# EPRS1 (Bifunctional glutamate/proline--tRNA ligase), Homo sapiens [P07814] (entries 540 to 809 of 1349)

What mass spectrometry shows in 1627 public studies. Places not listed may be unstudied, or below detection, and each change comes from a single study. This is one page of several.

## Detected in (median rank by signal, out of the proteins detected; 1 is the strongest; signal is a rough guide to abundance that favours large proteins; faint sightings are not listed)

  brain endothelial cells  no. 680 of 8500 (1 study)
  pelvis  no. 540 of 5400 (1 study)
  KURAMOCHI cells  no. 530 of 5100 (1 study)
  H1299 cells  no. 640 of 7300 (3 studies, 520 to 980)
  colon organoids  no. 430 of 3300 (3 studies, 53 to 440)
  granulosa cells  no. 470 of 4000 (4 studies, 74 to 850)
  iPSC-derived midbrain progenitor cells  no. 610 of 6700 (1 study)
  SNU-387 cells  no. 600 of 6300 (2 studies, 400 to 800)
  hippocampal graft (Homo sapiens with Mus musculus)  no. 660 of 7600 (1 study)
  vertebra  no. 570 of 5700 (1 study)
  lung microvascular endothelial cells  no. 510 of 4600 (1 study)
  macrophages  no. 450 of 3600 (2 studies, 250 to 660)
  colorectal cancer organoids  no. 510 of 4600 (4 studies, 44 to 730)
  HEL cells  no. 560 of 5500 (1 study)
  LN-229 cells  no. 340 of 2000 (2 studies, 150 to 530)
  monocyte-derived mature dendritic cells (Homo sapiens with Human alphaherpesvirus 1)  no. 480 of 3900 (1 study)
  colon goblet cells  no. 630 of 6800 (1 study)
  small airway  no. 390 of 2600 (1 study)
  NBL-S cells  no. 480 of 3900 (1 study)
  pancreatic tumor  no. 540 of 5100 (4 studies, 250 to 650)
  brainstem organoids  no. 420 of 3000 (1 study)
  testicular peritubular cells  no. 390 of 2600 (2 studies, 270 to 510)
  iPSC-derived cortical neurons  no. 570 of 5500 (2 studies, 100 to 1000)
  C3A cells  no. 450 of 3400 (1 study)
  articular chondrocytes  no. 490 of 4000 (2 studies, 430 to 540)
  HGEK-16 gingival keratinocytes (Homo sapiens with Aggregatibacter aphrophilus)  no. 440 of 3300 (1 study)
  NUGC-4 cells  no. 380 of 2300 (1 study)
  hTERT-BJ-5ta fibroblasts  no. 380 of 2300 (1 study)
  craniopharyngioma  no. 470 of 3600 (1 study)
  CD8+ CAR-T cells  no. 620 of 6400 (1 study)
  QBI-293 cells  no. 650 of 7000 (1 study)
  monocyte-derived mature dendritic cells  no. 490 of 3900 (1 study)
  adrenal medulla  no. 390 of 2400 (1 study)
  SUIT-2 cells  no. 380 of 2300 (2 studies, 350 to 410)
  iPSC-derived neurons  no. 650 of 6800 (6 studies, 220 to 960)
  SU-DIPGXIII cells  no. 400 of 2600 (1 study)
  prefrontal cortex  no. 560 of 5100 (2 studies, 330 to 790)
  umbilical vein endothelial cells  no. 510 of 4100 (6 studies, 110 to 860)
  glioblastoma stem cells  no. 430 of 2900 (2 studies, 220 to 640)
  cytotrophoblast progenitor cells  no. 430 of 2900 (1 study)
  OVCAR-3 cells  no. 690 of 7300 (3 studies, 670 to 730)
  blood outgrowth endothelial cells  no. 740 of 8300 (1 study)
  PANC-1 and stellate cell co-culture  no. 380 of 2200 (1 study)
  SK-MEL-2 cells  no. 660 of 6600 (1 study)
  maternal-fetal contact region  no. 280 of 1200 (1 study)
  MEG-01 cells  no. 690 of 7300 (2 studies, 650 to 730)
  kidney endothelial cells  no. 750 of 8500 (1 study)
  brown adipocytes  no. 450 of 3100 (1 study)
  VL-17A cells  no. 640 of 6100 (1 study)
  liver spheroids  no. 500 of 3700 (2 studies, 460 to 540)
  left atrium  no. 600 of 5300 (1 study)
  endometrial stromal cells  no. 290 of 1300 (1 study)
  glioblastoma tumor  no. 460 of 3100 (1 study)
  pancreatic duct-like organoids  no. 540 of 4200 (1 study)
  air-liquid interface bronchial epithelial cultures (Homo sapiens with Rhinovirus C)  no. 360 of 1900 (1 study)
  left atrial appendage  no. 390 of 2200 (1 study)
  HFF-1 cells (Homo sapiens with Monkeypox virus)  no. 460 of 3000 (1 study)
  colorectal adenoma  no. 600 of 5200 (2 studies, 490 to 710)
  mature monocyte-derived dendritic cells  no. 510 of 3800 (1 study)
  NLF cells  no. 500 of 3600 (1 study)
  T24 cells  no. 550 of 4400 (4 studies, 51 to 1200)
  liver endothelial cells  no. 770 of 8400 (1 study)
  pancreatic ductal adenocarcinoma xenograft (Homo sapiens with Mus musculus)  no. 450 of 2800 (1 study)
  iPSC-derived podocytes  no. 490 of 3400 (1 study)
  colorectal tumor  no. 540 of 4000 (5 studies, 230 to 1100)
  Hs68 cells  no. 290 of 1200 (1 study)
  MFM223 and MDA-MB-231 cells  no. 710 of 6900 (1 study)
  lung endothelial cells  no. 790 of 8500 (1 study)
  NT2 cells  no. 670 of 6100 (2 studies, 490 to 840)
  ES-2 cells  no. 600 of 4800 (1 study)
  triple-negative breast cancer cells  no. 410 of 2300 (1 study)
  pancreatic stroma  no. 380 of 2000 (1 study)
  1411H cells  no. 390 of 2100 (1 study)
  metastatic tumor  no. 390 of 2100 (1 study)
  MKN45 cells  no. 430 of 2400 (1 study)
  Purkinje cells  no. 510 of 3400 (1 study)
  medulloblastoma tumor  no. 800 of 8300 (1 study)
  monocyte-derived mature dendritic cells (Homo sapiens with Human alphaherpesvirus 2)  no. 540 of 3900 (1 study)
  pancreatic β-like cell spheroids  no. 430 of 2400 (1 study)
  adipose-derived stem cells  no. 490 of 3100 (1 study)
  MDA-MB-435 cells  no. 400 of 2000 (1 study)
  A549-ACE2 cells (Homo sapiens with Severe acute respiratory syndrome-related coronavirus)  no. 670 of 5700 (1 study)
  EGI-1 cells  no. 680 of 5800 (1 study)
  uterine fluid  no. 440 of 2400 (1 study)
  mature monocyte-derived dendritic cells (Homo sapiens with human herpesvirus 2)  no. 550 of 3800 (1 study)
  HK-2 cells  no. 610 of 4600 (2 studies, 580 to 640)
  HCC1937 cells  no. 570 of 4100 (1 study)
  synovial fibroblasts  no. 570 of 4100 (2 studies, 200 to 950)
  2-cell embryo  no. 700 of 6100 (1 study)
  monocytes (Homo sapiens with Zika virus)  no. 480 of 2800 (1 study)
  epidermis  no. 340 of 1400 (4 studies, 210 to 540)
  pancreatic stellate cells  no. 460 of 2600 (2 studies, 310 to 620)
  lung  no. 510 of 3200 (10 studies, middle half 290 to 810)
  cardiac endothelial cells  no. 830 of 8400 (1 study)
  urinary bladder  no. 500 of 3100 (2 studies, 470 to 540)
  SiHa cells  no. 340 of 1400 (1 study)
  skull bone marrow  no. 600 of 4300 (1 study)
  iPSC-derived cardiomyocyte differentiation culture  no. 600 of 4400 (1 study)
  sperm  no. 530 of 3300 (8 studies, middle half 290 to 780)
  bone marrow reticulocytes  no. 380 of 1700 (1 study)
  head and neck squamous cell carcinoma tumor  no. 880 of 9200 (1 study)
  oral squamous cell carcinoma tissue  no. 380 of 1700 (1 study)
  SNU-475 cells  no. 300 of 1000 (1 study)
  HFE145 cells  no. 460 of 2400 (1 study)
  endothelial colony forming cells  no. 850 of 8300 (1 study)
  gingival fibroblasts (Homo sapiens with Human alphaherpesvirus 1)  no. 680 of 5200 (1 study)
  OVCAR-8 cells  no. 740 of 6000 (3 studies, 110 to 850)
  T cells  no. 580 of 3700 (7 studies, 97 to 980)
  QH cells  no. 570 of 3500 (1 study)
  neuroepithelial stem cells  no. 540 of 3200 (1 study)
  retina  no. 610 of 4100 (2 studies, 260 to 970)
  germinal vesicle oocytes  no. 750 of 6000 (1 study)
  skull  no. 620 of 4200 (2 studies, 610 to 640)
  glioblastoma  no. 550 of 3200 (7 studies, 46 to 1300)
  dentate gyrus  no. 680 of 4900 (1 study)
  HMC3 cells  no. 870 of 8100 (2 studies, 320 to 1400)
  HBLAK cells  no. 480 of 2400 (1 study)
  patient-derived glioblastoma cells  no. 620 of 4100 (1 study)
  hESC-derived organoids  no. 830 of 7200 (1 study)
  embryo  no. 340 of 1200 (1 study)
  MUTZ-3 cells  no. 640 of 4200 (1 study)
  monocytes  no. 540 of 2900 (4 studies, 350 to 630)
  kidney tubules  no. 700 of 5000 (1 study)
  gastric tumor tissue immune cells  no. 400 of 1600 (1 study)
  HGEK-16 gingival keratinocytes (Homo sapiens with Aggregatibacter aphrophilus with Aggregatibacter actinomycetemcomitans)  no. 580 of 3300 (1 study)
  differentiated neurons  no. 570 of 3200 (1 study)
  liver metastasis  no. 850 of 7000 (1 study)
  neural progenitor cells  no. 770 of 5700 (5 studies, 400 to 920)
  C-33 A cells  no. 370 of 1400 (1 study)
  kidney  no. 600 of 3600 (6 studies, 510 to 1000)
  iPSC-derived endothelial cells  no. 830 of 6700 (1 study)
  CD8+ T cells  no. 500 of 2400 (4 studies, 410 to 550)
  KGN cells  no. 660 of 4100 (3 studies, 280 to 670)
  neurons  no. 780 of 5800 (1 study)
  lung adenocarcinoma cells  no. 880 of 7100 (2 studies, 100 to 1700)
  leukemic stem/progenitor cells  no. 920 of 7800 (1 study)
  iPSC-derived microglia  no. 720 of 4800 (4 studies, 180 to 1100)
  RT-112 cells  no. 530 of 2600 (2 studies, 24 to 1000)
  hematopoietic stem cells  no. 620 of 3500 (1 study)
  skin organoid epidermis  no. 880 of 7100 (1 study)
  mobilized peripheral blood CD34+ cells  no. 960 of 8300 (1 study)
  cortical plate  no. 540 of 2600 (1 study)
  dorsolateral prefrontal cortex  no. 560 of 2800 (1 study)
  adrenal gland  no. 840 of 6300 (3 studies, 770 to 1000)
  epidermis of skin equivalent  no. 640 of 3700 (1 study)
  breast  no. 550 of 2600 (5 studies, 160 to 1700)
  diffuse intrinsic pontine glioma cells  no. 550 of 2600 (1 study)
  LGG275 astrocytoma cells  no. 790 of 5300 (1 study)
  epithelium overlying fibroblastic foci  no. 550 of 2500 (1 study)
  skin tumor  no. 880 of 6500 (1 study)
  colon  no. 720 of 4300 (9 studies, middle half 390 to 750)
  HSC-6 cells  no. 630 of 3200 (1 study)
  SK-MEL-239 cells  no. 760 of 4700 (1 study)
  monocyte-derived macrophages  no. 700 of 3900 (10 studies, middle half 340 to 1000)
  ascending colon  no. 530 of 2300 (1 study)
  spleen  no. 640 of 3200 (1 study)
  mitral valve  no. 620 of 3000 (1 study)
  gastric tumor stroma  no. 450 of 1500 (1 study)
  B cells  no. 610 of 2900 (3 studies, 120 to 990)
  decidua  no. 500 of 1900 (1 study)
  double-positive cells  no. 870 of 5800 (1 study)
  neutrophils  no. 630 of 3100 (4 studies, 130 to 1600)
  cardiac fibroblasts  no. 650 of 3200 (2 studies, 170 to 1100)
  CD8+ T cell clones  no. 610 of 2800 (1 study)
  liver  no. 790 of 4700 (21 studies, middle half 460 to 1100)
  thyroid gland  no. 730 of 4000 (3 studies, 410 to 900)
  CaOV3 cells  no. 820 of 5000 (1 study)
  3D intestinal model  no. 380 of 1100 (1 study)
  iPSC-derived macrophages  no. 780 of 4500 (4 studies, 340 to 1000)
  umbilical cord blood  no. 550 of 2200 (1 study)
  CuFi-5 cells  no. 710 of 3700 (1 study)
  HGEK-16 gingival keratinocytes (Homo sapiens with Aggregatibacter actinomycetemcomitans)  no. 680 of 3300 (1 study)
  stratum corneum  no. 700 of 3500 (1 study)
  cortical neurons  no. 550 of 2200 (1 study)
  epidermal keratinocytes  no. 640 of 2900 (3 studies, 430 to 730)
  LN-18 cells  no. 560 of 2300 (1 study)
  intestinal organoid monolayers (Homo sapiens with microbial community)  no. 940 of 6300 (1 study)
  placental villi  no. 680 of 3200 (1 study)
  chronic lymphocytic leukemia cells  no. 740 of 3800 (3 studies, 310 to 900)
  HMEC-1 cells  no. 690 of 3300 (1 study)
  cardiac microtissue  no. 690 of 3300 (1 study)
  placental villi (Homo sapiens with Zika virus)  no. 680 of 3200 (1 study)
  adipose tissue mast cells  no. 670 of 3000 (1 study)
  distal colon  no. 490 of 1600 (1 study)
  MNT-1 cells  no. 930 of 5800 (2 studies, 380 to 1500)
  adipocytes  no. 750 of 3700 (2 studies, 39 to 1500)
  induced hepatocytes  no. 940 of 5900 (1 study)
  skin mast cells  no. 670 of 2900 (1 study)
  MDA-MB-415 cells  no. 780 of 4000 (1 study)
  esophagus  no. 650 of 2800 (6 studies, 100 to 740)
  blood neutrophils  no. 780 of 3900 (8 studies, middle half 590 to 1200)
  proximal colon  no. 490 of 1600 (1 study)
  skin  no. 730 of 3400 (11 studies, middle half 530 to 860)
  circulating osteoprogenitor cells  no. 670 of 2900 (1 study)
  intermediate monocytes  no. 810 of 4100 (1 study)
  glomeruli  no. 790 of 3800 (2 studies, 640 to 930)
  CD4+ CAR-T cells  no. 910 of 5100 (1 study)
  hepatocytes  no. 760 of 3500 (7 studies, 390 to 1300)
  myotubes  no. 640 of 2500 (3 studies, 180 to 1000)
  sonicate fluid  no. 670 of 2700 (1 study)
  microglia  no. 1100 of 7200 (1 study)
  HEK293A cells  no. 860 of 4400 (1 study)
  MDA-MB-436 cells  no. 530 of 1600 (1 study)
  cardiac organoids  no. 950 of 5200 (2 studies, 900 to 1000)
  olfactory mucosa  no. 760 of 3300 (1 study)
  blastocyst  no. 1000 of 5800 (1 study)
  colon submucosa/wall  no. 720 of 3000 (1 study)
  intrahepatic cholangiocarcinoma cell lines  no. 680 of 2700 (1 study)
  anterior lens capsule  no. 990 of 5500 (1 study)
  left ventricle  no. 960 of 5000 (5 studies, 560 to 1600)
  3D intestinal model (Homo sapiens with Entamoeba histolytica)  no. 480 of 1200 (1 study)
  fibroblastic foci  no. 610 of 2000 (2 studies, 530 to 690)
  brain organoids (Homo sapiens with Oropouche virus)  no. 990 of 5200 (1 study)
  carotid atherosclerotic plaque  no. 760 of 3000 (2 studies, 560 to 950)
  IMR-32 cells  no. 780 of 3200 (1 study)
  skin dermal-epidermal junction  no. 420 of 920 (1 study)
  right ventricle myocardium  no. 710 of 2600 (1 study)
  glomerulus  no. 600 of 1800 (4 studies, 480 to 1400)
  alveolar type 2 epithelial cells  no. 720 of 2600 (1 study)
  skeletal muscle organoids  no. 430 of 920 (1 study)
  terminal ileum  no. 560 of 1500 (1 study)
  primary hepatocytes  no. 1000 of 4900 (3 studies, 990 to 1000)
  meningioma  no. 580 of 1600 (2 studies, 470 to 680)
  heart left ventricle  no. 800 of 3100 (5 studies, 240 to 1300)
  pheochromocytoma cells  no. 880 of 3600 (1 study)
  tumor interstitial fluid  no. 540 of 1400 (2 studies, 210 to 870)
  muscle-tendon tissue  no. 800 of 3000 (1 study)
  OMM2.5 cells  no. 850 of 3400 (1 study)
  brain  no. 1000 of 4700 (5 studies, 610 to 2700)
  substantia nigra  no. 1000 of 5000 (2 studies, 750 to 1300)
  jejunal enteroids  no. 1200 of 6700 (1 study)
  subcutaneous adipose tissue  no. 930 of 3900 (3 studies, 710 to 1400)
  prostate  no. 750 of 2500 (3 studies, 370 to 1200)
  cerebral cortex  no. 1100 of 5500 (5 studies, 460 to 1400)
  oral squamous cell carcinoma  no. 1000 of 4600 (1 study)
  frontal lobe  no. 830 of 3000 (1 study)
  hippocampus  no. 990 of 4100 (4 studies, 580 to 1300)
  esophageal epithelium  no. 770 of 2500 (1 study)
  ventricular zone  no. 790 of 2600 (1 study)
  kidney organoids  no. 970 of 3800 (2 studies, 940 to 1000)
  blood platelets  no. 900 of 3200 (3 studies, 430 to 1200)
  Huh7 cells (Homo sapiens with Dengue virus)  no. 690 of 1800 (1 study)
  Huh7 cells (Homo sapiens with Zika virus)  no. 690 of 1800 (1 study)
  CA1 region of hippocampus  no. 1200 of 5300 (1 study)
  HCT-15 cells  no. 1300 of 5900 (2 studies, 490 to 2000)
  meninges  no. 870 of 2800 (2 studies, 790 to 950)
  stem cell-derived islets  no. 1100 of 4700 (1 study)
  bronchoalveolar lavage fluid (Homo sapiens with Severe acute respiratory syndrome coronavirus 2)  no. 450 of 720 (1 study)
  thoracic aorta  no. 1400 of 6800 (1 study)
  pancreatic ductal adenocarcinoma cells  no. 640 of 1400 (1 study)
  EBC-1 cells  no. 1200 of 5000 (2 studies, 1000 to 1400)
  naive B cells  no. 730 of 1800 (1 study)
  tonsil  no. 1000 of 3600 (2 studies, 980 to 1100)
  arterial media  no. 440 of 670 (1 study)
  olfactory bulb  no. 940 of 3000 (2 studies, 700 to 1200)
  pancreatic tumor stroma  no. 750 of 1900 (1 study)
  parietal cortex  no. 1100 of 3700 (1 study)
  lung airway cells  no. 670 of 1500 (1 study)
  ileal surface epithelium  no. 570 of 1100 (1 study)
  jejunal enterocytes  no. 1400 of 6200 (1 study)
  IMR-90 cells  no. 1500 of 7500 (1 study)
  perirhinal cortex  no. 1200 of 4900 (1 study)
  gingival crevicular fluid (Homo sapiens with microbial community)  no. 880 of 2500 (1 study)
  hepatocyte spheroids  no. 1000 of 3200 (3 studies, 570 to 1000)
  frontal cortex  no. 1100 of 3700 (5 studies, 610 to 1600)
  alveoli  no. 670 of 1400 (1 study)
  bone marrow  no. 1100 of 3800 (2 studies, 470 to 1800)
  chorionic villi  no. 500 of 770 (1 study)
  jejunal mucosa  no. 1500 of 6400 (1 study)
  bile duct  no. 1200 of 4600 (1 study)